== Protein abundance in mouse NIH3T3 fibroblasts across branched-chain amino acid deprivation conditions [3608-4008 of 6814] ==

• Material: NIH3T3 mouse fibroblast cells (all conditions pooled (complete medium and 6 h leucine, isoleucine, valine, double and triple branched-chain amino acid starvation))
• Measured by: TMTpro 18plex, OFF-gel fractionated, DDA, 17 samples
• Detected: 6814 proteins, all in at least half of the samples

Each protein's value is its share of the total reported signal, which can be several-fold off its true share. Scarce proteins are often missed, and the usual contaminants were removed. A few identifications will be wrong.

Extracellular matrix protein 1 (Ecm1): 25 ppm; Protein PML (Pml): 25 ppm; HAUS augmin-like complex subunit 3 (Haus3): 25 ppm; Bcl-2-like protein 1 (Bcl2l1): 25 ppm; Ubiquitin-conjugating enzyme E2 variant 3 (Uevld): 25 ppm; Protein zyg-11 homolog B (Zyg11b): 25 ppm; Large ribosomal subunit protein mL64 (Gadd45gip1): 25 ppm; DENN domain-containing protein 10 (Dennd10): 25 ppm; F-box only protein 11 (Fbxo11): 25 ppm; Proline-rich protein 11 (Prr11): 25 ppm; Sphingomyelin phosphodiesterase 2 (Smpd2): 25 ppm; Dedicator of cytokinesis protein 8 (Dock8): 25 ppm; Dehydrogenase/reductase SDR family member 7B (Dhrs7b): 25 ppm; Low-density lipoprotein receptor-related protein 12 (Lrp12): 25 ppm; HCLS1-binding protein 3 (Hs1bp3): 25 ppm; Elongation of very long chain fatty acids protein (Elovl5): 25 ppm; Histone-lysine N-methyltransferase SETDB1 (Setdb1): 25 ppm; Cyclic AMP-dependent transcription factor ATF-7 (Atf7): 25 ppm; Acylphosphatase-2 (Acyp2): 25 ppm; Programmed cell death protein 2 (Pdcd2): 25 ppm; Rho guanine nucleotide exchange factor 12 (Arhgef12): 25 ppm; Enhancer of mRNA-decapping protein 3 (Edc3): 25 ppm; Guanine nucleotide-binding protein G(t) subunit alpha-1 (Gnat1): 25 ppm; Actin-related protein 8 (Actr8): 25 ppm.
Actin nucleation-promoting factor WASL (Wasl): 25 ppm; Dihydroxyacetone phosphate acyltransferase (Gnpat): 25 ppm; DNA-directed RNA polymerases I, II, and III subunit RPABC5 (Polr2l): 25 ppm; Presenilins-associated rhomboid-like protein, mitochondrial (Parl): 25 ppm; Alpha-N-acetylglucosaminidase (Naglu): 25 ppm; Alpha-galactosidase A (Gla): 25 ppm; 18S rRNA (guanine-N(7))-methyltransferase (Bud23): 25 ppm; Adipose-secreted signaling protein (Adissp): 25 ppm; RNA-binding protein 7 (Rbm7): 25 ppm; ATP-dependent (S)-NAD(P)H-hydrate dehydratase (Naxd): 25 ppm; Ubiquitin carboxyl-terminal hydrolase MINDY-1 (Mindy1): 25 ppm; DIS3-like exonuclease 2 (Dis3l2): 25 ppm; Cytochrome c oxidase subunit 7A2-like, mitochondrial (Cox7a2l): 25 ppm; Cytokine receptor-like factor 3 (Crlf3): 25 ppm; CXADR-like membrane protein (Clmp): 25 ppm; Acyl-CoA-binding domain-containing protein 5 (Acbd5): 25 ppm; Phosphatidylinositol 4-phosphate 5-kinase type-1 alpha (Pip5k1a): 25 ppm; Nucleoplasmin-3 (Npm3): 25 ppm; Lipid droplet-regulating VLDL assembly factor AUP1 (Aup1): 25 ppm; Integrator complex subunit 10 (Ints10): 25 ppm; 26S proteasome non-ATPase regulatory subunit 10 (Psmd10): 25 ppm; Mitogen-activated protein kinase kinase kinase 7 (Map3k7): 25 ppm; Integrator complex subunit 11 (Ints11): 25 ppm; AW555464 protein (Cep170b): 25 ppm.
Ragulator complex protein LAMTOR3 (Lamtor3): 25 ppm; KN motif and ankyrin repeat domains 1 (Kank1): 25 ppm; NADH dehydrogenase [ubiquinone] iron-sulfur protein 7, mitochondrial (Ndufs7): 24 ppm; Gamma-secretase subunit APH-1A (Aph1a): 24 ppm; Acylglycerol kinase, mitochondrial (Agk): 24 ppm; Dolichyl-diphosphooligosaccharide--protein glycosyltransferase subunit DAD1 (Dad1): 24 ppm; Glutathione S-transferase 3, mitochondrial (Mgst3): 24 ppm; Proteasome assembly chaperone 3 (Psmg3): 24 ppm; Metastasis-associated protein MTA3 (Mta3): 24 ppm; DNA-directed RNA polymerase III subunit RPC3 (Polr3c): 24 ppm; Beclin-1 (Becn1): 24 ppm; Zinc finger C3HC-type protein 1 (Zc3hc1): 24 ppm; Cationic amino acid transporter 2 (Slc7a2): 24 ppm; 28S rRNA (cytosine-C(5))-methyltransferase (Nsun5): 24 ppm; DnaJ homolog subfamily C member 17 (Dnajc17): 24 ppm; Ribosome production factor 1 (Rpf1): 24 ppm; Protein SCO1 homolog, mitochondrial (Sco1): 24 ppm; Echinoderm microtubule-associated protein-like 4 (Eml4): 24 ppm; L-xylulose reductase (Dcxr): 24 ppm; Bcl-2 homologous antagonist/killer (Bak1): 24 ppm; Kinesin-like protein KIF1B (Kif1b): 24 ppm; Integrator complex subunit 5 (Ints5): 24 ppm; 1-phosphatidylinositol 4,5-bisphosphate phosphodiesterase eta-1 (Plch1): 24 ppm; Interferon regulatory factor 3 (Irf3): 24 ppm.
Anaphase-promoting complex subunit 7 (Anapc7): 24 ppm; ADP-ribosylation factor-like protein 6-interacting protein 6 (Arl6ip6): 24 ppm; Bromodomain and PHD finger containing, 1 (Brpf1): 24 ppm; Mitochondrial intermembrane space import and assembly protein 40 (Chchd4): 24 ppm; Triacylglycerol hydrolase DDHD2 (Ddhd2): 24 ppm; MHC class II regulatory factor RFX1 (Rfx1): 24 ppm; Protein OS-9 (Os9): 24 ppm; EEF1A lysine methyltransferase 1 (Eef1akmt1): 24 ppm; Lebercilin (Lca5): 24 ppm; Cyclin-H (Ccnh): 24 ppm; Sacsin (Sacs): 24 ppm; Sulfite oxidase, mitochondrial (Suox): 24 ppm; Nucleolus and neural progenitor protein (Nepro): 24 ppm; Mitochondrial import inner membrane translocase subunit Tim23 (Timm23): 24 ppm; tRNA endonuclease ANKZF1 (Ankzf1): 24 ppm; Reticulophagy regulator 1 (Retreg1): 24 ppm; Protein PALS1 (Pals1): 24 ppm; Phosphatidylinositol 4-kinase type 2-beta (Pi4k2b): 24 ppm; REST corepressor 1 (Rcor1): 24 ppm; DNA-directed RNA polymerases I, II, and III subunit RPABC3 (Polr2h): 23 ppm; Integrator complex subunit 15 (Ints15): 23 ppm; RING-type E3 ubiquitin-protein ligase PPIL2 (Ppil2): 23 ppm; E1A-binding protein p400 (Ep400): 23 ppm; Myeloid leukemia factor 2 (Mlf2): 23 ppm.
RNA-binding motif protein, X chromosome (Rbmx): 23 ppm; U1 small nuclear ribonucleoprotein C (Snrpc): 23 ppm; Sorting nexin-17 (Snx17): 23 ppm; STAM-binding protein (Stambp): 23 ppm; RNA-binding protein 42 (Rbm42): 23 ppm; Nuclear factor 1 (Nfib): 23 ppm; Protein CLEC16A (Clec16a): 23 ppm; Citramalyl-CoA lyase, mitochondrial (Clybl): 23 ppm; Calcium/calmodulin-dependent protein kinase type II subunit gamma (Camk2g): 23 ppm; ATP synthase F(0) complex subunit k, mitochondrial (Atp5mk): 23 ppm; Fanconi anemia group I protein homolog (Fanci): 23 ppm; GPN-loop GTPase 1 (Gpn1): 23 ppm; [F-actin]-monooxygenase MICAL2 (Mical2): 23 ppm; Diphosphomevalonate decarboxylase (Mvd): 23 ppm; Leucine-rich repeat transmembrane protein FLRT3 (Flrt3): 23 ppm; Nuclear factor 1 X-type (Nfix): 23 ppm; Rho guanine nucleotide exchange factor 40 (Arhgef40): 23 ppm; Transcription factor Sp1 (Sp1): 23 ppm; Menin (Men1): 23 ppm; Synaptogyrin-2 (Syngr2): 23 ppm; Alpha-1,6-mannosyl-glycoprotein 2-beta-N-acetylglucosaminyltransferase (Mgat2): 23 ppm; Mesoderm induction early response protein 1 (Mier1): 23 ppm; Gamma-secretase subunit PEN-2 (Psenen): 23 ppm; BRISC and BRCA1-A complex member 2 (Babam2): 23 ppm.
Zinc finger protein 330 (Znf330): 23 ppm; N-acetylglucosamine-1-phosphodiester alpha-N-acetylglucosaminidase (Nagpa): 23 ppm; Sorting nexin-8 (Snx8): 23 ppm; Ras-related protein Rab-22A (Rab22a): 23 ppm; Serine/threonine-protein kinase N1 (Pkn1): 23 ppm; Large ribosomal subunit protein mL48 (Mrpl48): 23 ppm; 2-(3-amino-3-carboxypropyl)histidine synthase subunit 2 (Dph2): 23 ppm; Origin recognition complex subunit 5 (Orc5): 23 ppm; COUP transcription factor 2 (Nr2f2): 23 ppm; Raftlin (Rftn1): 23 ppm; Mitofusin-2 (Mfn2): 23 ppm; Presenilin-1 (Psen1): 23 ppm; AP-1 complex subunit sigma-1A (Ap1s1): 23 ppm; U3 small nucleolar RNA-associated protein 14 homolog B (Utp14b): 23 ppm; protein-tyrosine-phosphatase (Ptprk): 23 ppm; Methionine synthase (Mtr): 23 ppm; Mitochondrial potassium channel (Ccdc51): 23 ppm; Integrator complex subunit 13 (IntS13): 23 ppm; Serine/threonine-protein phosphatase 2A 56 kDa regulatory subunit gamma isoform (Ppp2r5c): 23 ppm; Syndecan-4 (Sdc4): 23 ppm; Ceramide synthase 2 (Cers2): 23 ppm; Growth hormone-inducible transmembrane protein (Ghitm): 23 ppm; Ran guanine nucleotide release factor (Rangrf): 22 ppm; NFX1-type zinc finger-containing protein 1 (Znfx1): 22 ppm.
N-acyl-aliphatic-L-amino acid amidohydrolase (Acy1): 22 ppm; Rho family-interacting cell polarization regulator 1 (Ripor1): 22 ppm; Epsin-2 (Epn2): 22 ppm; Mannosyl-oligosaccharide 1,2-alpha-mannosidase IA (Man1a1): 22 ppm; 3'-5' RNA helicase YTHDC2 (Ythdc2): 22 ppm; Serine/threonine-protein kinase B-raf (Braf): 22 ppm; Magnesium transporter NIPA3 (Nipal1): 22 ppm; Store-operated calcium entry-associated regulatory factor (Saraf): 22 ppm; RNA binding protein fox-1 homolog 2 (Rbfox2): 22 ppm; Myotubularin-related protein 5 (Sbf1): 22 ppm; 4a-hydroxytetrahydrobiopterin dehydratase (Pcbd2): 22 ppm; Serine/threonine-protein kinase mTOR (Mtor): 22 ppm; Proton-coupled zinc antiporter SLC30A1 (Slc30a1): 22 ppm; Neuron navigator 2 (Nav2): 22 ppm; Sodium-dependent phosphate transporter 2 (Slc20a2): 22 ppm; Prolyl 3-hydroxylase 3 (P3h3): 22 ppm; Peroxidasin homolog (Pxdn): 22 ppm; Ras association domain-containing protein 8 (Rassf8): 22 ppm; Gamma-taxilin (Txlng): 22 ppm; Transport and Golgi organization protein 6 homolog (Tango6): 22 ppm; Tripartite motif-containing protein 3 (Trim3): 22 ppm; Gamma-tubulin complex component 3 (Tubgcp3): 22 ppm; H(+)/Cl(-) exchange transporter 5 (Clcn5): 22 ppm; Beta-parvin (Parvb): 22 ppm.
Oxysterol-binding protein-related protein 2 (Osbpl2): 22 ppm; 1-phosphatidylinositol 3-phosphate 5-kinase (Pikfyve): 22 ppm; AT-rich interactive domain-containing protein 1B (Arid1b): 22 ppm; Vacuolar protein sorting-associated protein 18 homolog (Vps18): 22 ppm; E3 ubiquitin-protein ligase SMURF2 (Smurf2): 22 ppm; Mitochondrial intermediate peptidase (Mipep): 22 ppm; Protein PAT1 homolog 1 (Patl1): 22 ppm; Dixin (Dixdc1): 22 ppm; Disco-interacting protein 2 homolog A (Dip2a): 22 ppm; Baculoviral IAP repeat-containing protein 5 (Birc5): 22 ppm; Serine/threonine-protein phosphatase 6 regulatory subunit 1 (Ppp6r1): 22 ppm; Protocadherin gamma C4 (Pcdhgc4): 22 ppm; EARP and GARP complex-interacting protein 1 (Eipr1): 22 ppm; Origin recognition complex subunit 4 (Orc4): 22 ppm; Monocarboxylate transporter 10 (Slc16a10): 22 ppm; Sphingolipid delta(4)-desaturase DES1 (Degs1): 22 ppm; Paired amphipathic helix protein Sin3b (Sin3b): 22 ppm; Histone chaperone ASF1A (Asf1a): 22 ppm; Ribosome-recycling factor, mitochondrial (Mrrf): 22 ppm; Pseudouridylate synthase PUS7L (Pus7l): 22 ppm; ATP synthase F(0) complex subunit g, mitochondrial (Atp5mg): 22 ppm; C-type mannose receptor 2 (Mrc2): 22 ppm; Fanconi anemia group D2 protein homolog (Fancd2): 22 ppm; Tyrosine-protein kinase Yes (Yes1): 22 ppm.
Receptor tyrosine-protein kinase erbB-2 (Erbb2): 22 ppm; WAS/WASL-interacting protein family member 1 (Wipf1): 22 ppm; Zinc finger protein 655 (Znf655): 21 ppm; ATP synthase F(1) complex subunit delta, mitochondrial (Atp5f1d): 21 ppm; TLC domain-containing protein 3A (Tlcd3a): 21 ppm; G protein pathway suppressor 2 (Gps2): 21 ppm; DNA polymerase epsilon catalytic subunit A (Pole): 21 ppm; Synapse-associated protein 1 (Syap1): 21 ppm; Eukaryotic translation initiation factor 4E transporter (Eif4enif1): 21 ppm; Rhotekin (Rtkn): 21 ppm; Tight junction-associated protein 1 (Tjap1): 21 ppm; Polyamine-modulated factor 1 (Pmf1): 21 ppm; SH2B adapter protein 1 (Sh2b1): 21 ppm; Rho-related GTP-binding protein RhoU (Rhou): 21 ppm; Pogo transposable element with ZNF domain (Pogz): 21 ppm; Ragulator complex protein LAMTOR1 (Lamtor1): 21 ppm; Anaphase-promoting complex subunit CDC26 (Cdc26): 21 ppm; E3 ubiquitin-protein ligase RNF126 (Rnf126): 21 ppm; Ribosomal protein S6 kinase alpha-2 (Rps6ka2): 21 ppm; UPF0488 protein C8orf33 homolog (Q3U6N9): 21 ppm; Protein LSM14 homolog B (Lsm14b): 21 ppm; Geranylgeranyl pyrophosphate synthase (Ggps1): 21 ppm; Striatin-4 (Strn4): 21 ppm; SH3 domain and tetratricopeptide repeat-containing protein 2 (Sh3tc2): 21 ppm.
14 kDa phosphohistidine phosphatase (Phpt1): 21 ppm; Pre-mRNA-splicing factor SYF2 (Syf2): 21 ppm; Large ribosomal subunit protein mL41 (Mrpl41): 21 ppm; Malonate--CoA ligase ACSF3, mitochondrial (Acsf3): 21 ppm; Golgi apparatus membrane protein TVP23 homolog B (Tvp23b): 21 ppm; TGF-beta-activated kinase 1 and MAP3K7-binding protein 1 (Tab1): 21 ppm; NEDD4-binding protein 1 (N4bp1): 21 ppm; Methylmalonate-semialdehyde/malonate-semialdehyde dehydrogenase [acylating], mitochondrial (Aldh6a1): 21 ppm; Lysozyme C-1 (Lyz1): 21 ppm; Probable arginine--tRNA ligase, mitochondrial (Rars2): 21 ppm; Glutaryl-CoA dehydrogenase, mitochondrial (Gcdh): 21 ppm; Transcription elongation factor, mitochondrial (Tefm): 21 ppm; Guanine nucleotide-binding protein subunit beta-4 (Gnb4): 21 ppm; WASH complex subunit 3 (Washc3): 21 ppm; Death domain-containing membrane protein NRADD (Nradd): 21 ppm; tRNA N(3)-cytidine methyltransferase METTL2 (Mettl2): 21 ppm; Ferroptosis suppressor protein 1 (Aifm2): 21 ppm; Isochorismatase domain-containing protein 2A (Isoc2a): 21 ppm; ADP-ribosylation factor GTPase-activating protein 1 (Arfgap1): 21 ppm; E3 ubiquitin-protein ligase AMFR (Amfr): 21 ppm; Active breakpoint cluster region-related protein (Abr): 21 ppm; Major histocompatibility complex class I-related protein 1 (Mr1): 21 ppm; AP1AR (Ap1ar): 21 ppm; Metaxin-2 (Mtx2): 21 ppm.
Geranylgeranyl transferase type-1 subunit beta (Pggt1b): 21 ppm; Autophagy-related protein 101 (Atg101): 21 ppm; Frataxin, mitochondrial (Fxn): 21 ppm; BOS complex subunit TMEM147 (Tmem147): 21 ppm; Lysophospholipid acyltransferase 5 (Lpcat3): 21 ppm; Mitochondrial assembly of ribosomal large subunit protein 1 (Malsu1): 21 ppm; V-type proton ATPase 116 kDa subunit a 2 (Atp6v0a2): 21 ppm; BRCA1-A complex subunit RAP80 (Uimc1): 21 ppm; Low-density lipoprotein receptor-related protein 5 (Lrp5): 21 ppm; General transcription factor IIIC, polypeptide 3 (Gtf3c3): 21 ppm; Conserved oligomeric Golgi complex subunit 4 (Cog4): 21 ppm; Cyclin-dependent kinase 18 (Cdk18): 21 ppm; Dimethyladenosine transferase 2, mitochondrial (Tfb2m): 21 ppm; Sodium-coupled neutral amino acid transporter 4 (Slc38a4): 21 ppm; Neurofibromin (Nf1): 21 ppm; Glutathione S-transferase A1 (Gsta1): 21 ppm; Helicase with zinc finger domain 2 (Helz2): 21 ppm; UDP-glucuronic acid decarboxylase 1 (Uxs1): 21 ppm; Sorting nexin-1 (Snx1): 21 ppm; GA-binding protein subunit beta-1 (Gabpb1): 21 ppm; DNA methyltransferase 1-associated protein 1 (Dmap1): 21 ppm; Fibroblast growth factor receptor 1 (Fgfr1): 21 ppm; KAT8 regulatory NSL complex subunit 2 (Kansl2): 21 ppm; Calcineurin-binding protein 1 (Cabin1): 20 ppm.
Abnormal spindle-like microcephaly-associated protein homolog (Aspm): 20 ppm; Trinucleotide repeat-containing gene 18 protein (Tnrc18): 20 ppm; Acyl-CoA dehydrogenase family member 11 (Acad11): 20 ppm; Phosphatidylinositol 5-phosphate 4-kinase type-2 alpha (Pip4k2a): 20 ppm; Fibronectin type III domain-containing protein 3B (Fndc3b): 20 ppm; TBC1 domain family member 2A (Tbc1d2): 20 ppm; Nucleoporin NUP35 (Nup35): 20 ppm; 2-(3-amino-3-carboxypropyl)histidine synthase subunit 1 (Dph1): 20 ppm; Protein FAM98A (Fam98a): 20 ppm; Vacuolar protein sorting-associated protein 53 homolog (Vps53): 20 ppm; Tyrosine-protein phosphatase non-receptor type 2 (Ptpn2): 20 ppm; SPRY domain-containing protein 4 (Spryd4): 20 ppm; Calcium uptake protein 2, mitochondrial (Micu2): 20 ppm; Fibronectin type-III domain-containing protein 3A (Fndc3a): 20 ppm; Retinoblastoma-binding protein 5 (Rbbp5): 20 ppm; Homer protein homolog 3 (Homer3): 20 ppm; Histone acetyltransferase KAT8 (Kat8): 20 ppm; Tetraspanin (Tspan6): 20 ppm; dCTP pyrophosphatase 1 (Dctpp1): 20 ppm; Cyclic GMP-AMP synthase (Cgas): 20 ppm; Negative elongation factor E (Nelfe): 20 ppm; Transcription factor (Tfdp1): 20 ppm; Guanine nucleotide-binding protein G(o) subunit alpha (Gnao1): 20 ppm; m-AAA protease-interacting protein 1, mitochondrial (Maip1): 20 ppm.
Thioredoxin domain-containing protein 11 (Txndc11): 20 ppm; Differentially expressed in FDCP 6 (Def6): 20 ppm; Pentatricopeptide repeat-containing protein 1, mitochondrial (Ptcd1): 20 ppm; Protein N-lysine methyltransferase METTL21A (Mettl21A): 20 ppm; Zinc finger protein 277 (Znf277): 20 ppm; Histone H3.2 (H3c2): 20 ppm; Transcription initiation factor TFIID subunit 5 (Taf5): 20 ppm; Survival motor neuron protein (Smn1): 20 ppm; Glycogen synthase kinase-3 alpha (Gsk3a): 20 ppm; GH3 domain-containing protein (Ghdc): 20 ppm; Protein SHQ1 homolog (Shq1): 20 ppm; Laminin subunit beta-2 (Lamb2): 20 ppm; Guanine nucleotide-binding protein-like 3-like protein (Gnl3l): 20 ppm; Mediator of RNA polymerase II transcription subunit 4 (Med4): 20 ppm; Bromodomain-containing protein 3 (Brd3): 20 ppm; Muscleblind-like protein 2 (Mbnl2): 20 ppm; RWD domain-containing protein 4 (Rwdd4): 20 ppm; Conserved oligomeric Golgi complex subunit 8 (Cog8): 20 ppm; Dolichol-phosphate mannosyltransferase subunit 3 (Dpm3): 20 ppm; Conserved oligomeric Golgi complex subunit 5 (Cog5): 20 ppm; Small ribosomal subunit protein uS3m (Mrps24): 20 ppm; Damage-control phosphatase ARMT1 (Armt1): 20 ppm; Latexin (Lxn): 20 ppm; Aga protein (Aga): 20 ppm.
Phosducin-like protein (Pdcl): 20 ppm; COP9 signalosome complex subunit 8 (Cops8): 20 ppm; 39S ribosomal protein L13, mitochondrial (Mrpl13): 20 ppm; RNA-binding protein 45 (Rbm45): 20 ppm; STARD3 N-terminal-like protein (Stard3nl): 20 ppm; Queuine tRNA-ribosyltransferase catalytic subunit 1 (Qtrt1): 20 ppm; Vacuolar ATPase assembly protein VMA12 (Vma12): 20 ppm; Copine-2 (Cpne2): 20 ppm; Maspardin (Spg21): 20 ppm; BolA-like protein 1 (Bola1): 20 ppm; Numb-like protein (Numbl): 20 ppm; F-box only protein 22 (Fbxo22): 20 ppm; SURF1-like protein (Surf1): 20 ppm; Histone acetyltransferase KAT7 (Kat7): 20 ppm; Bis(5'-nucleosyl)-tetraphosphatase [asymmetrical] (Nudt2): 20 ppm; Tyrosine-protein phosphatase non-receptor type (Ptpn14): 20 ppm; Squalene synthase (Fdft1): 20 ppm; Forkhead box protein K1 (Foxk1): 20 ppm; 2-oxoisovalerate dehydrogenase subunit beta, mitochondrial (Bckdhb): 20 ppm; Exosome complex component RRP40 (Exosc3): 20 ppm; Myosin-2 (Myh2): 20 ppm; Metalloproteinase inhibitor 3 (Timp3): 20 ppm; HSPB1-associated protein 1 (Hspbap1): 20 ppm; Arginine-hydroxylase NDUFAF5, mitochondrial (Ndufaf5): 20 ppm.
Mediator of RNA polymerase II transcription subunit 10 (Med10): 19 ppm; 3-phosphoinositide-dependent protein kinase 1 (Pdpk1): 19 ppm; Protein TANC2 (Tanc2): 19 ppm; Cytochrome b (Mt-Cyb): 19 ppm; NTF2-related export protein 1 (Nxt1): 19 ppm; Nuclear factor of activated T-cells 5 (Nfat5): 19 ppm; Casein kinase I isoform gamma-1 (Csnk1g1): 19 ppm; Signal-induced proliferation-associated protein 1 (Sipa1): 19 ppm; Ribosyldihydronicotinamide dehydrogenase [quinone] (Nqo2): 19 ppm; Optineurin (Optn): 19 ppm; BAR/IMD domain-containing adapter protein 2-like 1 (Baiap2l1): 19 ppm; GDP-fucose protein O-fucosyltransferase 1 (Pofut1): 19 ppm; 2-oxoglutarate and iron-dependent oxygenase domain-containing protein 3 (Ogfod3): 19 ppm; [Pyruvate dehydrogenase [acetyl-transferring]]-phosphatase 1, mitochondrial (Pdp1): 19 ppm; Splicing factor Cactin (Cactin): 19 ppm; Exosome complex component RRP41 (Exosc4): 19 ppm; Serine/threonine-protein kinase TAO3 (Taok3): 19 ppm; Snf2-related CREBBP activator protein (Srcap): 19 ppm; Cleavage stimulation factor subunit 2 tau variant (Cstf2t): 19 ppm; Haloacid dehalogenase-like hydrolase domain-containing protein 2 (Hdhd2): 19 ppm; Vacuole membrane protein 1 (Vmp1): 19 ppm; MORC family CW-type zinc finger protein 3 (Morc3): 19 ppm; Thiopurine S-methyltransferase (Tpmt): 19 ppm; TBC1 domain family member 22A (Tbc1d22a): 19 ppm.
COMM domain-containing protein 1 (Commd1): 19 ppm; Dedicator of cytokinesis protein 5 (Dock5): 19 ppm; Tyrosine-protein kinase transmembrane receptor ROR2 (Ror2): 19 ppm; ADP-ribosylation factor-like protein 6-interacting protein 4 (Arl6ip4): 19 ppm; HEAT repeat-containing protein 6 (Heatr6): 19 ppm; MAP kinase-activating death domain protein (Madd): 19 ppm; Large ribosomal subunit protein mL55 (Mrpl55): 19 ppm; Acylamino-acid-releasing enzyme (Apeh): 19 ppm; Chromobox protein homolog 8 (Cbx8): 19 ppm; Peripheral-type benzodiazepine receptor-associated protein 1 (Tspoap1): 19 ppm; Formylglycine-generating enzyme (Sumf1): 19 ppm; tRNA (guanine-N(7)-)-methyltransferase non-catalytic subunit WDR4 (Wdr4): 19 ppm; Regulator of G-protein signaling 10 (Rgs10): 19 ppm; Thymocyte nuclear protein 1 (Thyn1): 19 ppm; SWI/SNF-related matrix-associated actin-dependent regulator of chromatin subfamily D member 1 (Smarcd1): 19 ppm; F-box only protein 28 (Fbxo28): 19 ppm; Coiled-coil and C2 domain-containing protein 1A (Cc2d1a): 19 ppm; Apoptosis-stimulating of p53 protein 2 (Tp53bp2): 19 ppm; Volume-regulated anion channel subunit LRRC8D (Lrrc8d): 19 ppm; Titin (Ttn): 19 ppm; All trans-polyprenyl-diphosphate synthase PDSS1 (Pdss1): 19 ppm; Protein N-terminal asparagine amidohydrolase (Ntan1): 19 ppm; Motile sperm domain-containing protein 2 (Mospd2): 19 ppm; Coiled-coil domain-containing protein 97 (Ccdc97): 19 ppm.
G/T mismatch-specific thymine DNA glycosylase (Tdg): 19 ppm; PCNA-associated factor (Pclaf): 19 ppm; Zinc finger MIZ domain-containing protein 1 (Zmiz1): 19 ppm; Retinoic acid receptor RXR-beta (Rxrb): 19 ppm; Maternal embryonic leucine zipper kinase (Melk): 19 ppm; Serum paraoxonase/arylesterase 2 (Pon2): 19 ppm; Chromatin modification-related protein MEAF6 (Meaf6): 19 ppm; sn-1-specific diacylglycerol lipase ABHD11 (Abhd11): 19 ppm; RIKEN cDNA 0610009B22 gene (0610009B22Rik): 19 ppm; DNA-directed RNA polymerase II subunit RPB4 (Polr2d): 19 ppm; Dual specificity protein phosphatase 22 (Dusp22): 19 ppm; Small integral membrane protein 7 (Smim7): 19 ppm; N-terminal Xaa-Pro-Lys N-methyltransferase 1 (Ntmt1): 19 ppm; Nucleolar protein 12 (Nol12): 19 ppm; BCL2/adenovirus E1B 19 kDa protein-interacting protein 2 (Bnip2): 19 ppm; Phosphatidylserine decarboxylase proenzyme, mitochondrial (Pisd): 19 ppm; Reduced folate transporter (Slc19a1): 19 ppm.